**Protein differences between cells dissociated from mouse lung and kidney (rows 1–195 of 2349)**

Single-cell suspensions from mouse lung (enzymatically digested) and kidney (mechanically dissociated) were lysed whole and compared by label-free mass spectrometry. The two organs differ greatly in cell makeup: kidney is dominated by mitochondria-rich tubular epithelium, lung by epithelial, endothelial and immune cells.

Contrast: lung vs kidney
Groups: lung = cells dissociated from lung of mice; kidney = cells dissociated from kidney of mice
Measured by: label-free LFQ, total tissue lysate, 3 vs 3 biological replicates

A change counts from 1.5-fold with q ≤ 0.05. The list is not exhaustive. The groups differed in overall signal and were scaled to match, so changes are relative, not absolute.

Of 2780 proteins tested, 1291 were higher and 1058 lower in “lung” than in “kidney”.

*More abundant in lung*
Cbr2 (Carbonyl reductase [NADPH] 2) [P08074]: 39000x, 3/3 agree, q=3e-08; Anxa3 (Annexin A3) [O35639]: 1500x, 3/3 agree, q=1e-07; Alcam (CD166 antigen) [Q61490]: 1300x, 3/3 agree, q=7e-08; Flna (Filamin-A) [Q8BTM8]: 1200x, 3/3 agree, q=4e-07; Aldh1a1 (Aldehyde dehydrogenase 1A1) [P24549]: 1200x, 3/3 agree, q=2e-07; Plek (Pleckstrin) [Q9JHK5]: 540x, 3/3 agree, q=2e-08; Pygl (Glycogen phosphorylase, liver form) [Q9ET01]: 490x, 3/3 agree, q=5e-06; Cavin1 (Caveolae-associated protein 1) [O54724]: 480x, 3/3 agree, q=1e-06; Plec (Plectin) [Q9QXS1]: 470x, 3/3 agree, q=1e-06.
Cd36 (Platelet glycoprotein 4) [Q08857]: 340x, 3/3 agree, q=0.0001; Tpm4 (Tropomyosin alpha-4 chain) [Q6IRU2]: 260x, 3/3 agree, q=6e-08; Lrp1 (Prolow-density lipoprotein receptor-related protein 1) [Q91ZX7]: 230x, 3/3 agree, q=8e-08; Ltf (Lactotransferrin) [P08071]: 220x, 3/3 agree, q=1e-07; Krt19 (Keratin, type I cytoskeletal 19) [P19001]: 200x, 3/3 agree, q=2e-05; Chil3 (Chitinase-like protein 3) [O35744]: 180x, 3/3 agree, q=1e-06; Dpysl2 (Dihydropyrimidinase-related protein 2) [O08553]: 180x, 3/3 agree, q=6e-07; Myof (Myoferlin) [Q69ZN7]: 180x, 3/3 agree, q=3e-06; Samhd1 (Deoxynucleoside triphosphate triphosphohydrolase SAMHD1) [Q60710]: 180x, 3/3 agree, q=6e-06.
Actn1 (Alpha-actinin-1) [Q7TPR4]: 140x, 3/3 agree, q=8e-08; Vcl (Vinculin) [Q64727]: 130x, 3/3 agree, q=6e-08; Krt8 (Keratin, type II cytoskeletal 8) [P11679]: 120x, 3/3 agree, q=6e-07; Stim1 (Stromal interaction molecule 1) [P70302]: 120x, 3/3 agree, q=5e-08; Iqgap1 (Ras GTPase-activating-like protein IQGAP1) [Q9JKF1]: 110x, 3/3 agree, q=5e-08; Lcp1 (Plastin-2) [Q61233]: 96x, 3/3 agree, q=2e-08; Pecam1 (Platelet endothelial cell adhesion molecule) [Q08481]: 90x, 3/3 agree, q=1e-05; Lmnb1 (Lamin-B1) [P14733]: 88x, 3/3 agree, q=7e-07; Ank1 (Ankyrin-1) [Q02357]: 88x, 3/3 agree, q=7e-08.
Lmna (Prelamin-A/C) [P48678]: 82x, 3/3 agree, q=1e-06; Serpinb1a (Leukocyte elastase inhibitor A) [Q9D154]: 81x, 3/3 agree, q=8e-07; Icam2 (Intercellular adhesion molecule 2) [P35330]: 75x, 3/3 agree, q=3e-06; S100a10 (Protein S100-A10) [P08207]: 74x, 3/3 agree, q=1e-06; Thbs1 (Thrombospondin-1) [P35441]: 72x, 3/3 agree, q=2e-07; Ptpn6 (Tyrosine-protein phosphatase non-receptor type 6) [P29351]: 67x, 3/3 agree, q=5e-05; Ubqln1 (Ubiquilin-1) [Q8R317]: 66x, 3/3 agree, q=2e-06; Lbr (Delta(14)-sterol reductase LBR) [Q3U9G9]: 66x, 3/3 agree, q=2e-07; Fermt3 (Fermitin family homolog 3) [Q8K1B8]: 65x, 3/3 agree, q=2e-06.
Ptgfrn (Prostaglandin F2 receptor negative regulator) [Q9WV91]: 65x, 3/3 agree, q=1e-07; Numa1 (Nuclear mitotic apparatus protein 1) [E9Q7G0]: 63x, 3/3 agree, q=1e-06; Ptpn11 (Tyrosine-protein phosphatase non-receptor type 11) [P35235]: 63x, 3/3 agree, q=2e-07; Gsn (Gelsolin) [P13020]: 62x, 3/3 agree, q=2e-07; Epb42 (Protein 4.2) [P49222]: 62x, 3/3 agree, q=5e-07; Npc2 (NPC intracellular cholesterol transporter 2) [Q9Z0J0]: 61x, 3/3 agree, q=1e-07; Apoa1 (Apolipoprotein A-I) [Q00623]: 61x, 3/3 agree, q=8e-06; Fth1 (Ferritin heavy chain) [P09528]: 60x, 3/3 agree, q=9e-07; F11r (Junctional adhesion molecule A) [O88792]: 54x, 3/3 agree, q=6e-08.
Stom (Stomatin) [P54116]: 52x, 3/3 agree, q=5e-07; Bpgm (Bisphosphoglycerate mutase) [P15327]: 49x, 3/3 agree, q=4e-06; Blvrb (Flavin reductase (NADPH)) [Q923D2]: 48x, 3/3 agree, q=1e-06; Capg (Macrophage-capping protein) [P24452]: 48x, 3/3 agree, q=7e-07.

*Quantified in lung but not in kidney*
Scgb1a1 (Uteroglobin) [Q06318]: 3/3 replicates; Ager (Advanced glycosylation end product-specific receptor) [Q62151]: 3/3 replicates; Cyp2f2 (Cytochrome P450 2F2) [P33267]: 3/3 replicates; Itga2b (Integrin alpha-IIb) [Q9QUM0]: 3/3 replicates; Ctsc (Dipeptidyl peptidase 1) [P97821]: 3/3 replicates; Tubb1 (Tubulin beta-1 chain) [A2AQ07]: 3/3 replicates; Sftpb (Pulmonary surfactant-associated protein B) [P50405]: 3/3 replicates; Gprc5a (Retinoic acid-induced protein 3) [Q8BHL4]: 3/3 replicates; Alox12 (Polyunsaturated fatty acid lipoxygenase ALOX12) [P39655]: 3/3 replicates; Itgb2 (Integrin beta-2) [P11835]: 3/3 replicates; Cyp2b10 (Cytochrome P450 2B10) [P12791]: 3/3 replicates; Polrmt (DNA-directed RNA polymerase, mitochondrial) [Q8BKF1]: 3/3 replicates; Ifi30 (Gamma-interferon-inducible lysosomal thiol reductase) [Q9ESY9]: 3/3 replicates; Tmsb4x (Thymosin beta-4) [P20065]: 3/3 replicates; Mal2 (Protein MAL2) [Q8BI08]: 3/3 replicates; Mrc1 (Macrophage mannose receptor 1) [Q61830]: 3/3 replicates; Slc44a2 (Choline transporter-like protein 2) [Q8BY89]: 3/3 replicates; Cnn2 (Calponin-2) [Q08093]: 3/3 replicates; Zyx (Zyxin) [Q62523]: 3/3 replicates.
Ptprc (Receptor-type tyrosine-protein phosphatase C) [P06800]: 3/3 replicates; Tmsb10 (Thymosin beta-10) [Q6ZWY8]: 3/3 replicates; Cd44 (CD44 antigen) [P15379]: 3/3 replicates; Treml1 (Trem-like transcript 1 protein) [Q8K558]: 3/3 replicates; Arhgdib (Rho GDP-dissociation inhibitor 2) [Q61599]: 3/3 replicates; Pdlim1 (PDZ and LIM domain protein 1) [O70400]: 3/3 replicates; Hp (Haptoglobin) [Q61646]: 3/3 replicates; Pon1 (Serum paraoxonase/arylesterase 1) [P52430]: 3/3 replicates; Sftpa1 (Pulmonary surfactant-associated protein A) [P35242]: 3/3 replicates; Cav2 (Caveolin-2) [Q9WVC3]: 3/3 replicates; Gda (Guanine deaminase) [Q9R111]: 3/3 replicates; Crip1 (Cysteine-rich protein 1) [P63254]: 3/3 replicates; Creg1 (Protein CREG1) [O88668]: 3/3 replicates; Cav1 (Caveolin-1) [P49817]: 3/3 replicates; Ilk (Scaffold protein ILK) [O55222]: 3/3 replicates; Cxadr (Coxsackievirus and adenovirus receptor homolog) [P97792]: 3/3 replicates; S100a8 (Protein S100-A8) [P27005]: 3/3 replicates; Itga2 (Integrin alpha-2) [Q62469]: 3/3 replicates; Thbd (Thrombomodulin) [P15306]: 3/3 replicates.
Vwf (von Willebrand factor) [Q8CIZ8]: 3/3 replicates; Prx (Periaxin) [O55103]: 3/3 replicates; Ngp (Neutrophilic granule protein) [O08692]: 3/3 replicates; Pf4 (Platelet factor 4) [Q9Z126]: 3/3 replicates; Mpig6b (Megakaryocyte and platelet inhibitory receptor G6b) [D7PDD4]: 3/3 replicates; Pak2 (Serine/threonine-protein kinase PAK 2) [Q8CIN4]: 3/3 replicates; Aldh3b1 (Aldehyde dehydrogenase family 3 member B1) [Q80VQ0]: 3/3 replicates; Nt5e (5'-nucleotidase) [Q61503]: 3/3 replicates; Plin3 (Perilipin-3) [Q9DBG5]: 3/3 replicates; Sts (Steryl-sulfatase) [P50427]: 3/3 replicates; Adgre5 (Adhesion G protein-coupled receptor E5) [Q9Z0M6]: 3/3 replicates.

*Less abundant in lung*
Lrp2 (Low-density lipoprotein receptor-related protein 2) [A2ARV4]: 85000x, 3/3 agree, q=7e-08; Ehhadh (Peroxisomal bifunctional enzyme) [Q9DBM2]: 29000x, 3/3 agree, q=2e-08; Abat (4-aminobutyrate aminotransferase, mitochondrial) [P61922]: 22000x, 2/2 agree, q=3e-08; Gatm (Glycine amidinotransferase, mitochondrial) [Q9D964]: 21000x, 2/2 agree, q=5e-08; Pecr (Peroxisomal trans-2-enoyl-CoA reductase) [Q99MZ7]: 3900x, 3/3 agree, q=2e-08; Aass (Alpha-aminoadipic semialdehyde synthase, mitochondrial) [Q99K67]: 2700x, 3/3 agree, q=2e-08; Ldhd (Probable D-lactate dehydrogenase, mitochondrial) [Q7TNG8]: 2400x, 3/3 agree, q=2e-08; Sardh (Sarcosine dehydrogenase, mitochondrial) [Q99LB7]: 2000x, 3/3 agree, q=6e-08; Chdh (Choline dehydrogenase, mitochondrial) [Q8BJ64]: 1600x, 3/3 agree, q=1e-06; Lactb2 (Endoribonuclease LACTB2) [Q99KR3]: 1300x, 3/3 agree, q=3e-07; Cryz (Quinone oxidoreductase) [P47199]: 970x, 3/3 agree, q=1e-06; Amacr (Alpha-methylacyl-CoA racemase) [O09174]: 920x, 3/3 agree, q=2e-08; Aldh1l1 (Cytosolic 10-formyltetrahydrofolate dehydrogenase) [Q8R0Y6]: 780x, 3/3 agree, q=2e-07; Abcg2 (Broad substrate specificity ATP-binding cassette transporter ABCG2) [Q7TMS5]: 470x, 2/2 agree, q=5e-08; Ak4 (Adenylate kinase 4, mitochondrial) [Q9WUR9]: 340x, 3/3 agree, q=4e-08; Slc25a15 (Mitochondrial ornithine transporter 1) [Q9WVD5]: 230x, 3/3 agree, q=2e-05; Gk (Glycerol kinase) [Q64516]: 170x, 3/3 agree, q=8e-06; Bdh1 (D-beta-hydroxybutyrate dehydrogenase, mitochondrial) [Q80XN0]: 140x, 3/3 agree, q=3e-06; Vwa8 (von Willebrand factor A domain-containing protein 8) [Q8CC88]: 130x, 3/3 agree, q=3e-08; Echdc2 (Enoyl-CoA hydratase domain-containing protein 2, mitochondrial) [Q3TLP5]: 100x, 3/3 agree, q=9e-06; Lyplal1 (Lysophospholipase-like protein 1) [Q3UFF7]: 96x, 3/3 agree, q=6e-06; Coq5 (2-methoxy-6-polyprenyl-1,4-benzoquinol methylase, mitochondrial) [Q9CXI0]: 82x, 3/3 agree, q=2e-07; Serhl (Serine hydrolase-like protein) [Q9EPB5]: 81x, 3/3 agree, q=2e-06; Gstz1 (Maleylacetoacetate isomerase) [Q9WVL0]: 77x, 3/3 agree, q=2e-06.
Adhfe1 (Hydroxyacid-oxoacid transhydrogenase, mitochondrial) [Q8R0N6]: 74x, 3/3 agree, q=4e-06; Pdk2 ([Pyruvate dehydrogenase (acetyl-transferring)] kinase isozyme 2, mitochondrial) [Q9JK42]: 64x, 3/3 agree, q=1e-07; Cryzl2 (Quinone oxidoreductase-like protein 2) [Q3UNZ8]: 60x, 3/3 agree, q=1e-07; Anpep (Aminopeptidase N) [P97449]: 60x, 3/3 agree, q=2e-07; Acox1 (Peroxisomal acyl-coenzyme A oxidase 1) [Q9R0H0]: 58x, 3/3 agree, q=5e-08; Ugt1a7 (UDP-glucuronosyltransferase 1A7) [Q6ZQM8]: 55x, 3/3 agree, q=6e-07; Acsf3 (Malonate--CoA ligase ACSF3, mitochondrial) [Q3URE1]: 49x, 3/3 agree, q=4e-07; Ndrg1 (Protein NDRG1) [Q62433]: 44x, 3/3 agree, q=5e-06; Ass1 (Argininosuccinate synthase) [P16460]: 42x, 3/3 agree, q=3e-06; Acss3 (Acyl-CoA synthetase short-chain family member 3, mitochondrial) [Q14DH7]: 39x, 3/3 agree, q=2e-06; Ces2c (Acylcarnitine hydrolase) [Q91WG0]: 39x, 3/3 agree, q=2e-07; Slc25a45 (Solute carrier family 25 member 45) [Q8CFJ7]: 36x, 3/3 agree, q=1e-05; Cyp51a1 (Lanosterol 14-alpha demethylase) [Q8K0C4]: 35x, 3/3 agree, q=3e-05; Chchd6 (MICOS complex subunit Mic25) [Q91VN4]: 32x, 3/3 agree, q=1e-06; Bckdhb (2-oxoisovalerate dehydrogenase subunit beta, mitochondrial) [Q6P3A8]: 31x, 3/3 agree, q=1e-07; Ldhb (L-lactate dehydrogenase B chain) [P16125]: 30x, 3/3 agree, q=4e-07; Oplah (5-oxoprolinase) [Q8K010]: 28x, 2/2 agree, q=0.0008; Abcd3 (ATP-binding cassette sub-family D member 3) [P55096]: 28x, 3/3 agree, q=0.001; Gpd1 (Glycerol-3-phosphate dehydrogenase [NAD(+)], cytoplasmic) [P13707]: 27x, 3/3 agree, q=7e-07; Q91V76 (Ester hydrolase C11orf54 homolog): 27x, 3/3 agree, q=2e-07; Spg7 (Mitochondrial inner membrane m-AAA protease component paraplegin) [Q3ULF4]: 26x, 3/3 agree, q=4e-06; Prodh (Proline dehydrogenase 1, mitochondrial) [Q9WU79]: 26x, 3/3 agree, q=2e-07; Dglucy (D-glutamate cyclase, mitochondrial) [Q8BH86]: 25x, 3/3 agree, q=1e-07; Akr1a1 (Aldo-keto reductase family 1 member A1) [Q9JII6]: 24x, 3/3 agree, q=1e-06.

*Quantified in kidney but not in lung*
Glyat (Glycine N-acyltransferase) [Q91XE0]: 3/3 replicates; Keg1 (Glycine N-acyltransferase-like protein Keg1) [Q9DCY0]: 3/3 replicates; Aldob (Fructose-bisphosphate aldolase B) [Q91Y97]: 3/3 replicates; Aadat (Kynurenine/alpha-aminoadipate aminotransferase, mitochondrial) [Q9WVM8]: 3/3 replicates; Cdh16 (Cadherin-16) [O88338]: 3/3 replicates; Mep1a (Meprin A subunit alpha) [P28825]: 3/3 replicates; Slc27a2 (Long-chain fatty acid transport protein 2) [O35488]: 3/3 replicates; Slc5a2 (Sodium/glucose cotransporter 2) [Q923I7]: 3/3 replicates; Ggt1 (Glutathione hydrolase 1 proenzyme) [Q60928]: 3/3 replicates; Agxt2 (Alanine--glyoxylate aminotransferase 2, mitochondrial) [Q3UEG6]: 3/3 replicates; Mep1b (Meprin A subunit beta) [Q61847]: 3/3 replicates.
Nudt19 (Acyl-coenzyme A diphosphatase NUDT19) [P11930]: 3/3 replicates; Fbp1 (Fructose-1,6-bisphosphatase 1) [Q9QXD6]: 3/3 replicates; Ugt1a2 (UDP-glucuronosyltransferase 1-2) [P70691]: 3/3 replicates; Slc4a4 (Electrogenic sodium bicarbonate cotransporter 1) [O88343]: 3/3 replicates; Acsm5 (Acyl-coenzyme A synthetase ACSM5, mitochondrial) [Q8BGA8]: 3/3 replicates; Ugt3a2 (UDP-glucuronosyltransferase 3A2) [Q8JZZ0]: 3/3 replicates; Pck1 (Phosphoenolpyruvate carboxykinase, cytosolic [GTP]) [Q9Z2V4]: 3/3 replicates; Fxyd2 (Sodium/potassium-transporting ATPase subunit gamma) [Q04646]: 3/3 replicates; Pah (Phenylalanine-4-hydroxylase) [P16331]: 3/3 replicates; Sult1d1 (Sulfotransferase 1 family member D1) [Q3UZZ6]: 3/3 replicates; Slc22a12 (Solute carrier family 22 member 12) [Q8CFZ5]: 3/3 replicates.
Vil1 (Villin-1) [Q62468]: 3/3 replicates; Kmo (Kynurenine 3-monooxygenase) [Q91WN4]: 3/3 replicates; Pipox (Peroxisomal sarcosine oxidase) [Q9D826]: 3/3 replicates; Akr1c21 (Aldo-keto reductase family 1 member C21) [Q91WR5]: 3/3 replicates; Hgd (Homogentisate 1,2-dioxygenase) [O09173]: 3/3 replicates; Slc23a1 (Solute carrier family 23 member 1) [Q9Z2J0]: 3/3 replicates; Sugct (Succinyl-CoA:glutarate CoA-transferase) [Q7TNE1]: 3/3 replicates; Slc22a8 (Organic anion transporter 3) [O88909]: 3/3 replicates; Pter (N-acetyltaurine hydrolase) [Q60866]: 3/3 replicates; Slc13a3 (Na(+)/dicarboxylate cotransporter 3) [Q91Y63]: 3/3 replicates; Aldh8a1 (2-aminomuconic semialdehyde dehydrogenase) [Q8BH00]: 3/3 replicates.
Rdh16/Rdh7 (Retinol dehydrogenase 16) [O54909]: 3/3 replicates; Slc3a1 (Amino acid transporter heavy chain SLC3A1) [Q91WV7]: 3/3 replicates; Umod (Uromodulin) [Q91X17]: 3/3 replicates; Cyp2d26 (Cytochrome P450 2D26) [Q8CIM7]: 3/3 replicates; Cltrn (Collectrin) [Q9ESG4]: 3/3 replicates; Gsta2 (Glutathione S-transferase A2) [P10648]: 3/3 replicates; Acy3 (N-acyl-aromatic-L-amino acid amidohydrolase (carboxylate-forming)) [Q91XE4]: 3/3 replicates; Khk (Ketohexokinase) [P97328]: 3/3 replicates; Folh1 (Glutamate carboxypeptidase 2) [O35409]: 3/3 replicates; Slc12a1 (Solute carrier family 12 member 1) [P55014]: 3/3 replicates; Cyp4a14 (Cytochrome P450 4A14) [O35728]: 3/3 replicates.
Prodh2 (Hydroxyproline dehydrogenase) [Q8VCZ9]: 3/3 replicates; Slc22a1 (Solute carrier family 22 member 1) [O08966]: 3/3 replicates; Slc12a3 (Solute carrier family 12 member 3) [P59158]: 3/3 replicates; Ndufa3 (NADH dehydrogenase [ubiquinone] 1 alpha subcomplex subunit 3) [Q9CQ91]: 3/3 replicates; Cpt1b (Carnitine O-palmitoyltransferase 1, muscle isoform) [Q924X2]: 3/3 replicates.

Kidney tubular proteins such as megalin (Lrp2), Sglt2 (Slc5a2), meprins and many mitochondrial and peroxisomal enzymes are far higher in kidney. Lung shows its epithelial markers (Scgb1a1, Sftpb, Ager, Cyp2f2) but also platelet and neutrophil proteins (Itga2b, Gp5, lactotransferrin), so blood cells contribute to the lung side. The two preparations were also dissociated by different methods.